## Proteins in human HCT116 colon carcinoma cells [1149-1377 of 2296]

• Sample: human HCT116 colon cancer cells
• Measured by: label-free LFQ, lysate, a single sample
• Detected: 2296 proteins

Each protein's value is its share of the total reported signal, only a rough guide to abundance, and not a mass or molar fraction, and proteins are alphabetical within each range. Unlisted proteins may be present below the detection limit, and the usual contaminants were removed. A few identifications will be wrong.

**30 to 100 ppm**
• ABHD14B, Putative protein-lysine deacylase ABHD14B
• ACOT9, Acyl-coenzyme A thioesterase 9, mitochondrial
• ACSL3, Fatty acid CoA ligase Acsl3
• ACTL6A/ACTL6B, Actin-like protein 6A
• AFG3L2, Mitochondrial inner membrane m-AAA protease component AFG3L2
• AHCYL1/AHCYL2, S-adenosylhomocysteine hydrolase-like protein 1
• AK1/AK5, Adenylate kinase isoenzyme 1
• AK4, Adenylate kinase 4, mitochondrial
• AKAP8L, A-kinase anchor protein 8-like
• AKR7A2, Aflatoxin B1 aldehyde reductase member 2
• AP1B1, AP-1 complex subunit beta-1
• AP3D1, AP-3 complex subunit delta-1
• ARHGAP1, Rho GTPase-activating protein 1
• ARHGAP18, Rho GTPase-activating protein 18
• ARHGAP29, Rho GTPase-activating protein 29
• ATP5MF, ATP synthase F(0) complex subunit f, mitochondrial
• ATXN10, Ataxin-10
• BAG3, BAG family molecular chaperone regulator 3
• BAG6, Large proline-rich protein BAG6
• BAIAP2, BAR/IMD domain-containing adapter protein 2
• BLVRA, Biliverdin reductase A
• BUD31, Protein BUD31 homolog
• BYSL, Bystin
• CARM1, Histone-arginine methyltransferase CARM1
• CD81, CD81 antigen
• CHCHD2/CHCHD2P9, Coiled-coil-helix-coiled-coil-helix domain-containing protein 2
• CHMP4B/CHMP4BP1, Charged multivesicular body protein 4b
• CKAP5, Cytoskeleton-associated protein 5
• CLPX, ATP-dependent clpX-like chaperone, mitochondrial
• CLTB, Clathrin light chain B
• CNN3, Calponin-3
• COX6C, Cytochrome c oxidase subunit 6C
• CPSF7, Cleavage and polyadenylation specificity factor subunit 7
• CRK, Adapter molecule crk
• CRKL, Crk-like protein
• CSTB, Cystatin-B
• CTSB, Cathepsin B
• CUL4B, Cullin-4B
• CUTA, Protein CutA
• CYFIP1/CYFIP2, Cytoplasmic FMR1-interacting protein 1
• DBNL, Drebrin-like protein
• DCPS, m7GpppX diphosphatase
• DDX23, Probable ATP-dependent RNA helicase DDX23
• DDX47, Probable ATP-dependent RNA helicase DDX47
• DDX54, ATP-dependent RNA helicase DDX54
• DENR, Density-regulated protein
• DIAPH1, Protein diaphanous homolog 1
• DKK1/DKK2, Dickkopf-related protein 1
• DNM2/DNM3, Dynamin-2
• DRG1, Developmentally-regulated GTP-binding protein 1
• DYNC1LI1, Cytoplasmic dynein 1 light intermediate chain 1
• DYNLRB1/DYNLRB2, Dynein light chain roadblock-type 1
• EDC4, Enhancer of mRNA-decapping protein 4
• EIF2AK2, Interferon-induced, double-stranded RNA-activated protein kinase
• EIF4A2, Eukaryotic initiation factor 4A-II
• ELP1, Elongator complex protein 1
• ENOPH1, Enolase-phosphatase E1
• ESRP1/ESRP2, Epithelial splicing regulatory protein 1
• EXOSC7, Exosome complex component RRP42
• F11R, Junctional adhesion molecule A
• FAM120A/FAM120A2P, Constitutive coactivator of PPAR-gamma-like protein 1
• FKBP5, Peptidyl-prolyl cis-trans isomerase FKBP5
• GAR1, H/ACA ribonucleoprotein complex subunit 1
• GCSH, Glycine cleavage system H protein, mitochondrial
• GET3, ATPase GET3
• GFM1, Elongation factor G, mitochondrial
• GFUS, GDP-L-fucose synthase
• GLG1, Golgi apparatus protein 1
• GLRX, Glutaredoxin-1
• GORASP2, Golgi reassembly-stacking protein 2
• GPS1, COP9 signalosome complex subunit 1
• GSTK1, Glutathione S-transferase kappa 1
• GTSF1, Gametocyte-specific factor 1
• HCFC1/HCFC2, Host cell factor 1
• HDHD5, Haloacid dehalogenase-like hydrolase domain-containing 5
• HEATR1, HEAT repeat-containing protein 1
• HEBP2, Heme-binding protein 2
• HEXIM1, Protein HEXIM1
• HGH1, Protein HGH1 homolog
• HK1, Hexokinase-1
• HMGB3, High mobility group protein B3
• HSPBP1, Hsp70-binding protein 1
• IL18, Interleukin-18
• IPO9, Importin-9
• ISOC1, Isochorismatase domain-containing protein 1
• ITGA3, Integrin alpha-3
• KPNA6/KPNA5, Importin subunit alpha-7
• LACTB2, Endoribonuclease LACTB2
• LCP1, Plastin-2
• LIMA1, LIM domain and actin-binding protein 1
• LMAN1, Protein ERGIC-53
• LRPAP1, Alpha-2-macroglobulin receptor-associated protein
• LSM2, U6 snRNA-associated Sm-like protein LSm2
• LSM4, U6 snRNA-associated Sm-like protein LSm4
• LUC7L3, Luc7-like protein 3
• M6PR, Cation-dependent mannose-6-phosphate receptor
• MCMBP, Mini-chromosome maintenance complex-binding protein
• MESD, LRP chaperone MESD
• MISP, Mitotic interactor and substrate of PLK1
• MIX23, Protein MIX23
• MRPL1, Large ribosomal subunit protein uL1m
• MSH2, DNA mismatch repair protein Msh2
• MT1E/MT1M/MT1L/…, Metallothionein-1E
• MTA2, Metastasis-associated protein MTA2
• MTHFD1L, Monofunctional C1-tetrahydrofolate synthase, mitochondrial
• MTREX, Exosome RNA helicase MTR4
• MYG1, MYG1 exonuclease
• MYO1B/MYO1A, Unconventional myosin-Ib
• NDUFA8, NADH dehydrogenase [ubiquinone] 1 alpha subcomplex subunit 8
• NDUFAB1, Acyl carrier protein, mitochondrial
• NDUFB10, NADH dehydrogenase [ubiquinone] 1 beta subcomplex subunit 10
• NDUFS3, NADH dehydrogenase [ubiquinone] iron-sulfur protein 3, mitochondrial
• NDUFV1, NADH dehydrogenase [ubiquinone] flavoprotein 1, mitochondrial
• NHP2, H/ACA ribonucleoprotein complex subunit 2
• NIP7, 60S ribosome subunit biogenesis protein NIP7 homolog
• NLN, Neurolysin, mitochondrial
• NLRP2/NLRP7, NACHT, LRR and PYD domains-containing protein 2
• NOMO2/NOMO3, BOS complex subunit NOMO2
• NPC2, NPC intracellular cholesterol transporter 2
• NUBP2, Cytosolic Fe-S cluster assembly factor NUBP2
• NUDCD2, NudC domain-containing protein 2
• NUP133, Nuclear pore complex protein Nup133
• NUP205, Nuclear pore complex protein Nup205
• NUP37, Nucleoporin Nup37
• NUP50, Nuclear pore complex protein Nup50
• NUP98, Nuclear pore complex protein Nup98-Nup96
• OCIAD1, OCIA domain-containing protein 1
• OGA, Protein O-GlcNAcase
• OGDH/OGDHL, 2-oxoglutarate dehydrogenase complex component E1
• PAIP1, Polyadenylate-binding protein-interacting protein 1
• PDP1, [Pyruvate dehydrogenase [acetyl-transferring]]-phosphatase 1, mitochondrial
• PFDN4, Prefoldin subunit 4
• PGM3, Phosphoacetylglucosamine mutase
• PGP, Glycerol-3-phosphate phosphatase
• PHPT1, 14 kDa phosphohistidine phosphatase
• PIR, Pirin
• PLPBP, Pyridoxal phosphate homeostasis protein
• PPA2, Inorganic pyrophosphatase 2, mitochondrial
• PPAT, Amidophosphoribosyltransferase
• PPP1CB, Serine/threonine-protein phosphatase PP1-beta catalytic subunit
• PPP1R12A/PPP1R12B, Protein phosphatase 1 regulatory subunit 12A
• PPP1R14B/LIMK2, Protein phosphatase 1 regulatory subunit 14B
• PPP1R7, Protein phosphatase 1 regulatory subunit 7
• PPP3R1, Calcineurin subunit B type 1
• PPP5C, Serine/threonine-protein phosphatase 5
• PRPSAP1, Phosphoribosyl pyrophosphate synthase-associated protein 1
• PSIP1, PC4 and SFRS1-interacting protein
• PSMD10, 26S proteasome non-ATPase regulatory subunit 10
• PSMF1, Proteasome inhibitor PI31 subunit
• PSMG1, Proteasome assembly chaperone 1
• PUS7, Pseudouridylate synthase 7 homolog
• PXN, Paxillin
• PYCR2, Pyrroline-5-carboxylate reductase 2
• RAB1B/RAB1C, Ras-related protein Rab-1B
• RAE1, mRNA export factor RAE1
• RAP1GDS1, Rap1 GTPase-GDP dissociation stimulator 1
• RAVER1, Ribonucleoprotein PTB-binding 1
• RBM25, RNA-binding protein 25
• RBM4, RNA-binding protein 4
• RBX1, E3 ubiquitin-protein ligase RBX1
• RFC2, Replication factor C subunit 2
• RIDA, 2-iminobutanoate/2-iminopropanoate deaminase
• RNPS1, RNA-binding protein with serine-rich domain 1
• RPF2, Ribosome production factor 2 homolog
• RPL7L1, Ribosomal protein uL30-like
• RPRD1A, Regulation of nuclear pre-mRNA domain-containing protein 1A
• RPRD1B, Regulation of nuclear pre-mRNA domain-containing protein 1B
• RRBP1, Ribosome-binding protein 1
• RRP1, Ribosomal RNA processing protein 1 homolog A
• RRP1B, Ribosomal RNA processing protein 1 homolog B
• RRP9, U3 small nucleolar RNA-interacting protein 2
• RSU1, Ras suppressor protein 1
• S100A14, Protein S100-A14
• SEC22B, Vesicle-trafficking protein SEC22b
• SEC23B, Protein transport protein Sec23B
• SEC23IP, SEC23-interacting protein
• SEC24C, Protein transport protein Sec24C
• SF3B6, Splicing factor 3B subunit 6
• SH3GL1/SH3GL2/SH3GL3, Endophilin-A2
• SLC25A11, Mitochondrial 2-oxoglutarate/malate carrier protein
• SLC7A5/SLC7A7/SLC7A6, Large neutral amino acids transporter small subunit 1
• SMAP, Small acidic protein
• SMU1, WD40 repeat-containing protein SMU1
• SNW1, SNW domain-containing protein 1
• SNX1, Sorting nexin-1
• SNX12, Sorting nexin-12
• SNX2, Sorting nexin-2
• SRP68, Signal recognition particle subunit SRP68
• SRSF10/SRSF12, Serine/arginine-rich splicing factor 10
• SRSF11, Serine/arginine-rich splicing factor 11
• SUCLG1, Succinate--CoA ligase [ADP/GDP-forming] subunit alpha, mitochondrial
• SUPT5H, Transcription elongation factor SPT5
• SUPT6H, Transcription elongation factor SPT6
• TBL1XR1, F-box-like/WD repeat-containing protein TBL1XR1
• TBL3, Transducin beta-like protein 3
• TCF25, Ribosome quality control complex subunit TCF25
• TFAM, Transcription factor A, mitochondrial
• THBS3, Thrombospondin-3
• TIMM13, Mitochondrial import inner membrane translocase subunit Tim13
• TIMM50, Mitochondrial import inner membrane translocase subunit TIM50
• TKFC, Triokinase/FMN cyclase
• TMED2, Transmembrane emp24 domain-containing protein 2
• TMED9, Transmembrane emp24 domain-containing protein 9
• TMX1, Thioredoxin-related transmembrane protein 1
• TOMM6, Mitochondrial import receptor subunit TOM6 homolog
• TOMM70, Mitochondrial import receptor subunit TOM70
• TPM1, Tropomyosin alpha-1 chain
• TPP2, Tripeptidyl-peptidase 2
• TRA2A, Transformer-2 protein homolog alpha
• TRMT10C, tRNA methyltransferase 10 homolog C
• TTC1/TBC1D2, Tetratricopeptide repeat protein 1
• UBE2O, (E3-independent) E2 ubiquitin-conjugating enzyme
• UBTF, Nucleolar transcription factor 1
• UBXN1, UBX domain-containing protein 1
• UCHL3, Ubiquitin carboxyl-terminal hydrolase isozyme L3
• UFD1, Ubiquitin recognition factor in ER-associated degradation protein 1
• UFM1, Ubiquitin-fold modifier 1
• UGGT1, UDP-glucose:glycoprotein glucosyltransferase 1
• USP11, Ubiquitin carboxyl-terminal hydrolase 11
• VAMP3, Vesicle-associated membrane protein 3
• VPS26A, Vacuolar protein sorting-associated protein 26A
• VPS29, Vacuolar protein sorting-associated protein 29
• WDR43, WD repeat-containing protein 43
• WDR5, WD repeat-containing protein 5
• XPO5, Exportin-5
• YTHDF2, YTH domain-containing family protein 2
• YTHDF3, YTH domain-containing family protein 3
• ZNRD2, Protein ZNRD2
• ZRANB2, Zinc finger Ran-binding domain-containing protein 2